**IFT25 Intraflagellar transport protein 25 homolog, Homo sapiens (entries 1 to 248 of 496)**

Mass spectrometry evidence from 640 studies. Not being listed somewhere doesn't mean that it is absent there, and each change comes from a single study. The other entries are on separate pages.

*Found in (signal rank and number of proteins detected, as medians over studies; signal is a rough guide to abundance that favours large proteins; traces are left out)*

HMEC-1 cells [rank 440 of 3300 (1 study)]
143B cells [rank 770 of 4500 (1 study)]
2-cell embryo [rank 970 of 6100 (1 study)]
jejunal enteroids [rank 1100 of 6700 (1 study)]
mammary xenograft tumor (Homo sapiens with Mus musculus) [rank 1200 of 8100 (1 study)]
germinal vesicle oocytes [rank 1100 of 6000 (1 study)]
blastocyst [rank 1200 of 5800 (1 study)]
microglia [rank 1300 of 7200 (1 study)]
BT-20 cells [rank 990 of 4000 (1 study)]
bone marrow reticulocytes [rank 710 of 1700 (1 study)]
MDA-MB-415 cells [rank 1100 of 4000 (1 study)]
A1847 cells [rank 1200 of 4400 (1 study)]
tumor interstitial fluid [rank 820 of 2200 (1 study)]
semen [rank 740 of 1800 (1 study)]
medulloblastoma tumor [rank 1700 of 8300 (1 study)]
sperm [rank 1400 of 5000 (5 studies, 420 to 3400)]
bronchoalveolar lavage fluid [rank 840 of 1800 (3 studies, 580 to 850)]
HCT-15 cells [rank 1500 of 5400 (1 study)]
Huh7 xenograft tumor (Homo sapiens with Mus musculus) [rank 1400 of 4400 (1 study)]
MNT-1 cells [rank 1600 of 5800 (2 studies, 1400 to 1700)]
DLD-1 cells [rank 1300 of 4200 (8 studies, middle half 1100 to 1400)]
LN-229 cells [rank 1100 of 2900 (1 study)]
GAMG cells [rank 1800 of 7000 (2 studies, 1500 to 2000)]
SaOS-2 cells [rank 1600 of 5400 (2 studies, 1100 to 2100)]
SupT1 cells [rank 1000 of 2300 (1 study)]
SKOV3-IP1 cells [rank 1700 of 6300 (1 study)]
KM12SM cells [rank 1800 of 6700 (1 study)]
reticulocytes [rank 740 of 1200 (1 study)]
bone marrow [rank 970 of 1900 (1 study)]
iPS cells [rank 1800 of 6700 (2 studies, 1500 to 2100)]
COR-L24 cells [rank 2100 of 8500 (1 study)]
UM-UC-3 cells [rank 1600 of 5200 (1 study)]
RCC4 cells [rank 1800 of 6300 (1 study)]
SW1990 cells [rank 2000 of 7000 (1 study)]
dental pulp stem cells [rank 1600 of 4400 (1 study)]
mobilized peripheral blood CD34+ cells [rank 2200 of 8300 (1 study)]
K562 cells [rank 1800 of 5900 (19 studies, middle half 1500 to 2400)]
HMy2.C1R cells [rank 2100 of 7700 (1 study)]
Jurkat cells [rank 1900 of 6300 (12 studies, middle half 1300 to 2400)]
SUM159PT cells [rank 1800 of 5500 (3 studies, 1500 to 3700)]
OVCAR-8 cells [rank 1900 of 6000 (1 study)]
keratinocytes [rank 1500 of 4000 (3 studies, 1400 to 2100)]
EGI-1 cells [rank 1900 of 5800 (1 study)]
OV81.2 cells [rank 2100 of 7200 (1 study)]
THP-1 cells (Homo sapiens with Semliki Forest virus) [rank 1700 of 4900 (1 study)]
B-ALL cells [rank 1100 of 1800 (1 study)]
Panc 10.05 cells [rank 1900 of 5500 (1 study)]
Ewing sarcoma cells [rank 2200 of 7300 (1 study)]
leukemic stem/progenitor cells [rank 2300 of 7800 (1 study)]
lymphoma cell lines [rank 2500 of 9100 (1 study)]
HMC3 cells [rank 2300 of 8200 (1 study)]
A375R cells [rank 2000 of 5600 (1 study)]
THP-1 cells [rank 1900 of 5100 (13 studies, middle half 1600 to 2800)]
AGS cells [rank 1900 of 5300 (3 studies, 1900 to 2000)]
AC16 cells [rank 2100 of 6500 (2 studies, 1400 to 2900)]
umbilical vein endothelial cells [rank 2000 of 5900 (3 studies, 1000 to 2800)]
AsPC-1 cells [rank 1900 of 5300 (2 studies)]
MOLM-13 cells [rank 2200 of 6600 (2 studies, 1200 to 3100)]
LM3 cells [rank 1900 of 5300 (1 study)]
HPNE cells [rank 1900 of 4900 (1 study)]
iPSC-derived cardiomyocyte differentiation culture [rank 1800 of 4400 (1 study)]
mammary epithelial and breast cancer cell lines [rank 1800 of 4300 (1 study)]
IMR-32 cells [rank 1500 of 3200 (1 study)]
LNCaP cells [rank 2100 of 6100 (6 studies, 1400 to 3200)]
urine [rank 1200 of 2000 (1 study)]
T47D cells [rank 1700 of 3700 (6 studies, 1400 to 3000)]
HCC1937 cells [rank 1800 of 4100 (1 study)]
kidney organoids [rank 1800 of 4200 (1 study)]
HEK293A cells [rank 1900 of 4400 (1 study)]
triple-negative breast cancer cells [rank 1400 of 2300 (1 study)]
HPAF-II cells [rank 1700 of 3400 (2 studies, 1300 to 2000)]
hematopoietic stem cells [rank 1700 of 3500 (1 study)]
JHOC-5 cells [rank 2400 of 6900 (2 studies, 2200 to 2500)]
glioblastoma stem cells [rank 1700 of 3400 (1 study)]
SCC61 cells [rank 1700 of 3300 (1 study)]
prostate tumor orthograft (Homo sapiens with Mus musculus) [rank 1500 of 2700 (1 study)]
glioblastoma cells [rank 2500 of 7200 (3 studies, 1500 to 4000)]
ERα-CALUX cells [rank 2000 of 4700 (1 study)]
iPSC-derived cortical neurons [rank 2100 of 5500 (2 studies, 1700 to 2600)]
T-REx-293 cells [rank 2400 of 7100 (2 studies, 2300 to 2500)]
HFFF-TERT fibroblasts (Homo sapiens with human cytomegalovirus) [rank 2200 of 5800 (1 study)]
embryonic stem cells [rank 2800 of 9000 (3 studies, 2400 to 6200)]
thymus [rank 1600 of 3100 (1 study)]
MV4-11 cells [rank 2300 of 6300 (4 studies, 690 to 3300)]
CD8+ T cell clones [rank 1600 of 2800 (1 study)]
T cells [rank 1900 of 4000 (5 studies, 1000 to 3000)]
stem cell-derived cerebral organoids [rank 2200 of 5600 (1 study)]
NCI-H660 cells [rank 2900 of 9500 (1 study)]
glioma stem cells [rank 2700 of 8500 (2 studies, 2600 to 2900)]
Ishikawa cells [rank 1900 of 3900 (1 study)]
HEK293T cells [rank 2300 of 5700 (29 studies, middle half 1500 to 2900)]
colon organoids [rank 1700 of 3300 (1 study)]
PSN1 cells [rank 2800 of 8900 (1 study)]
HEK293 cells [rank 2400 of 6200 (36 studies, middle half 1600 to 3200)]
U2OS cells [rank 2200 of 5200 (16 studies, middle half 1600 to 3100)]
RPE1 cells [rank 2100 of 4600 (3 studies, 1900 to 2100)]
neural progenitor cells [rank 2000 of 4400 (2 studies, 690 to 3400)]
colon cancer cells [rank 2400 of 6100 (1 study)]
SNU-387 cells [rank 2400 of 6300 (2 studies, 1300 to 3600)]
HEK293 Flp-In cells [rank 2800 of 8400 (1 study)]
low-grade serous ovarian cancer cells [rank 1800 of 3400 (1 study)]
medulloblastoma [rank 2700 of 7700 (2 studies, 1700 to 3800)]
jejunal mucosa [rank 2500 of 6400 (1 study)]
teratoma [rank 1900 of 3400 (1 study)]
pancreatic cancer cell lines [rank 1900 of 3500 (1 study)]
Merkel cell carcinoma xenograft tumor (Homo sapiens with Mus musculus) [rank 3300 of 11000 (1 study)]
cortical organoids [rank 2200 of 4800 (3 studies, 2200 to 3300)]
A549 cells (Homo sapiens with Influenza A virus) [rank 2400 of 5600 (3 studies, 2300 to 2500)]
CaOV3 cells [rank 2300 of 5000 (1 study)]
induced pluripotent stem cells [rank 2900 of 7900 (10 studies, middle half 2500 to 4400)]
SW480 cells [rank 2900 of 7900 (5 studies, 1200 to 4100)]
epidermis of skin equivalent [rank 2000 of 3700 (1 study)]
frontal lobe [rank 1800 of 2900 (1 study)]
bone marrow mesenchymal progenitor cells [rank 1900 of 3500 (1 study)]
tear fluid [rank 1800 of 3100 (3 studies, 1100 to 2100)]
MIA PaCa-2 cells [rank 2600 of 6100 (7 studies, 1500 to 5000)]
dermal fibroblasts [rank 2600 of 6100 (4 studies, 2400 to 4000)]
cytotrophoblast progenitor cells [rank 1800 of 2900 (1 study)]
A549-ACE2 cells (Homo sapiens with Severe acute respiratory syndrome coronavirus 2) [rank 2500 of 5700 (3 studies, 2400 to 3200)]
bladder cancer cell lines [rank 2300 of 4900 (1 study)]
THP-1 macrophages [rank 2500 of 5500 (7 studies, 1500 to 4200)]
SCaBER cells [rank 2400 of 5400 (1 study)]
cartilage chondrocytes [rank 1800 of 3100 (1 study)]
iPSC-derived cardiomyocytes [rank 2700 of 6500 (3 studies, 1900 to 7700)]
mature monocyte-derived dendritic cells (Homo sapiens with human herpesvirus 1) [rank 2000 of 3800 (1 study)]
iPSC-derived endothelial cells [rank 2700 of 6700 (1 study)]
meibomian gland carcinoma cells [rank 2000 of 3800 (1 study)]
cholangiocytes [rank 2900 of 7500 (1 study)]
BT-474 cells [rank 3000 of 8000 (2 studies, 2600 to 3400)]
HCT116 cells [rank 2500 of 5300 (21 studies, middle half 2200 to 3100)]
HPAC cells [rank 2700 of 6100 (1 study)]
sputum [rank 1700 of 2600 (1 study)]
tumor pericytes [rank 2500 of 5600 (1 study)]
HUVEC [rank 3000 of 7500 (4 studies, 2400 to 5600)]
U-87 MG cells [rank 3000 of 7900 (2 studies, 3000 to 3100)]
HT-1080 cells [rank 2400 of 5000 (5 studies, 1800 to 5200)]
enteroids [rank 2700 of 6300 (1 study)]
KURAMOCHI cells [rank 2400 of 5100 (1 study)]
urothelial tumor cells [rank 2100 of 3700 (1 study)]
NCH82 cells [rank 1700 of 2600 (1 study)]
HFFF-TERT fibroblasts [rank 2600 of 5700 (1 study)]
SK-OV-3 cells [rank 2400 of 4900 (2 studies)]
neural stem cells [rank 3200 of 8400 (2 studies, 2400 to 3900)]
induced neurons [rank 3000 of 7600 (3 studies, 2600 to 5000)]
skin [rank 1900 of 3000 (1 study)]
iPSC-derived podocytes [rank 2000 of 3400 (1 study)]
myotubes [rank 2400 of 4800 (1 study)]
H1299 cells [rank 2700 of 5900 (2 studies, 2600 to 2800)]
hTERT RPE-1 cells [rank 3000 of 7100 (3 studies, 2100 to 4100)]
IMR-90 cells [rank 3000 of 7500 (1 study)]
HFFF-TERT fibroblasts (Homo sapiens with Vaccinia virus) [rank 2700 of 5800 (1 study)]
blood neutrophils [rank 2200 of 3800 (3 studies, 1300 to 2700)]
HL-60 cells [rank 1900 of 2900 (2 studies, 1200 to 2600)]
MDA-MB-231 cells [rank 2500 of 4800 (16 studies, middle half 1600 to 2800)]
lymphoblastoid cells [rank 2100 of 3600 (2 studies, 1800 to 2500)]
A549 cells (Homo sapiens with Severe acute respiratory syndrome coronavirus 2) [rank 1900 of 2900 (1 study)]
placenta barrier model [rank 3000 of 7000 (1 study)]
MCF10A cells [rank 3300 of 8400 (2 studies, 2500 to 4100)]
OVSAHO cells [rank 2600 of 5000 (1 study)]
cultured cancer cells [rank 3300 of 8300 (1 study)]
KM12C cells [rank 3000 of 6800 (1 study)]
WPMY-1 cells [rank 2000 of 3100 (1 study)]
WM239A cells [rank 3100 of 7200 (1 study)]
mesenchymal stem cells [rank 2100 of 3300 (1 study)]
Ramos cells [rank 2700 of 5500 (4 studies, 1200 to 4100)]
iPSC-derived midbrain dopaminergic neurons [rank 3000 of 6800 (2 studies)]
HEL92.1.7 cells [rank 2800 of 5800 (1 study)]
ChiPS4 cells [rank 2300 of 3900 (1 study)]
A2780 cells [rank 3200 of 7300 (3 studies, 3000 to 3500)]
451Lu cells [rank 2300 of 4000 (1 study)]
liver metastasis [rank 3100 of 7000 (1 study)]
dermal lymphatic endothelial cells [rank 2500 of 4600 (1 study)]
U251 cells [rank 3000 of 6600 (2 studies, 2100 to 4000)]
NCI-H292 cells [rank 2900 of 6000 (1 study)]
neuroblastoma cells [rank 2300 of 3800 (1 study)]
MM.1S cells [rank 3100 of 6800 (5 studies, 1800 to 4600)]
PNT1A cells [rank 2700 of 5300 (1 study)]
hepatocytes [rank 2400 of 4300 (2 studies, 2400 to 2500)]
CD8+ T cells [rank 2000 of 2900 (1 study)]
MDA-MB-468 cells [rank 3000 of 6200 (4 studies, 2100 to 4300)]
cerebral organoids [rank 2900 of 6100 (3 studies, 1000 to 3600)]
SW620 cells [rank 3100 of 6800 (3 studies, 2300 to 3100)]
cardiac fibroblasts [rank 2400 of 3900 (1 study)]
Capan-2 cells [rank 2700 of 4900 (1 study)]
A431 cells [rank 3000 of 6200 (2 studies, 2600 to 3300)]
prostate cancer cells [rank 3700 of 9600 (1 study)]
nasal epithelium ALI culture [rank 2500 of 4300 (1 study)]
LM2 cells [rank 3300 of 7400 (1 study)]
monocyte-derived mature dendritic cells (Homo sapiens with Human alphaherpesvirus 1) [rank 2400 of 3900 (1 study)]
hepatocyte spheroids [rank 2200 of 3200 (1 study)]
anterior lens capsule [rank 2800 of 5500 (1 study)]
MOLT-4 cells [rank 3000 of 6100 (1 study)]
ovarian tumor [rank 3300 of 7300 (3 studies, 2800 to 4400)]
DU145 cells [rank 3000 of 6200 (2 studies, 2500 to 3600)]
H441 cells [rank 3400 of 7700 (2 studies, 3000 to 3800)]
mature monocyte-derived dendritic cells [rank 2400 of 3800 (1 study)]
HepG2 cells [rank 3100 of 6200 (13 studies, middle half 2700 to 3700)]
intestinal epithelial cell monolayers [rank 2900 of 5500 (1 study)]
Flp-In 293 cells [rank 3400 of 7700 (1 study)]
skin fibroblasts [rank 2600 of 4500 (3 studies, 1700 to 3000)]
colorectal tumor [rank 3500 of 8000 (2 studies, 3300 to 3700)]
WaGa cells (Homo sapiens with Merkel cell polyomavirus) [rank 2500 of 4200 (1 study)]
BeWo b30 cells [rank 2500 of 4000 (1 study)]
coronary artery smooth muscle cells [rank 2300 of 3400 (1 study)]
urothelial tumoroids [rank 2400 of 3800 (1 study)]
lung tumor [rank 3200 of 6600 (3 studies, 3000 to 4600)]
Huh7 cells [rank 3400 of 7400 (6 studies, 1900 to 4400)]
H9 embryonic stem cells [rank 2700 of 4600 (1 study)]
H4 neuroglioma cells [rank 2300 of 3500 (1 study)]
MCF7 cells [rank 3000 of 5700 (12 studies, middle half 2200 to 3500)]
MEG-01 cells [rank 3400 of 7300 (2 studies, 2600 to 4200)]
urinary bladder [rank 2700 of 4600 (1 study)]
TIG-3 cells [rank 3300 of 6700 (1 study)]
HaCaT cells [rank 3800 of 9000 (2 studies, 3000 to 4500)]
peripheral blood mononuclear cells [rank 3100 of 6100 (2 studies, 3100 to 3200)]
PC-3 cells [rank 3200 of 6400 (7 studies, 2400 to 4200)]
iPSC-derived neurons [rank 3300 of 6900 (5 studies, 2000 to 4300)]
MelJuSo cells [rank 3300 of 6700 (1 study)]
lung microvascular endothelial cells [rank 2700 of 4600 (1 study)]
nasal epithelium ALI culture (Homo sapiens with Severe acute respiratory syndrome coronavirus 2) [rank 2600 of 4300 (1 study)]
cardiac organoids [rank 2500 of 3900 (1 study)]
A549 cells [rank 3200 of 6400 (16 studies, middle half 2300 to 4200)]
skin-derived mast cells [rank 2600 of 4100 (1 study)]
A549 cells (Homo sapiens with Influenza B virus) [rank 3000 of 5300 (1 study)]
thyroid gland [rank 2600 of 4000 (1 study)]
jejunal enterocytes [rank 3200 of 6200 (1 study)]
RC-K8 cells [rank 3600 of 7800 (1 study)]
PANC-1 cells [rank 3500 of 7200 (4 studies, 1700 to 3900)]
A375 cells [rank 3200 of 6100 (11 studies, middle half 1800 to 3600)]
NB4 cells [rank 2600 of 3800 (1 study)]
SH-SY5Y cells [rank 3600 of 7500 (9 studies, middle half 2200 to 4100)]
U937 cells [rank 2800 of 4600 (4 studies, 1900 to 3300)]
monocyte-derived mature dendritic cells (Homo sapiens with Human alphaherpesvirus 2) [rank 2600 of 3900 (1 study)]
UT-7 cells [rank 3200 of 5900 (1 study)]
KCNR cells [rank 3900 of 8700 (1 study)]
293T cells [rank 3600 of 7600 (1 study)]
SK-MEL-147 cells [rank 3700 of 8000 (1 study)]
memory T cells [rank 3100 of 5500 (1 study)]
OECM-1 cells [rank 3400 of 6700 (1 study)]
fibroblasts [rank 3300 of 6100 (2 studies, 3100 to 3400)]
RS4;11 cells [rank 3200 of 5800 (1 study)]
N/TERT keratinocytes [rank 2900 of 4700 (1 study)]
HUVEC-CS cells [rank 3200 of 5900 (1 study)]
pancreas [rank 3300 of 6300 (2 studies, 2600 to 4100)]
EA.hy926 cells [rank 3700 of 7900 (2 studies, 3100 to 4400)]
SW480 and SW620 cells [rank 2600 of 3700 (1 study)]
IGROV1 cells [rank 3100 of 5200 (1 study)]
293T cells (Homo sapiens with Severe acute respiratory syndrome coronavirus 2) [rank 3700 of 7600 (1 study)]